Cell wall synthesis protein Wag31 (wag31), Mycobacterium tuberculosis

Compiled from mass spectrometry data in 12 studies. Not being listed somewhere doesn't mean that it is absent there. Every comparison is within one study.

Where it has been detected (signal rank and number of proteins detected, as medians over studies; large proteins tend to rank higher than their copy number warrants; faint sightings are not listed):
cultured cells	#56 of 2000 (11 studies, middle half 16 to 150)

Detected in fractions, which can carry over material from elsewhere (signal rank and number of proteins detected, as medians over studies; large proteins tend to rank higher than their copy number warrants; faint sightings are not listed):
cultured cells, culture medium	#48 of 760 (2 studies, 33 to 62)

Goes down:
Mycobacterium tuberculosis H37Ra cells grown in 7H9 medium with OADC | corramycin (0.125x MIC, 5 d) vs DMSO | 1.6x (n=4)
culture filtrate of Mycobacterium tuberculosis clinical isolate S169 cultures | acid stress pH 4.5 vs pH 6.5 | 3.4x (n=3)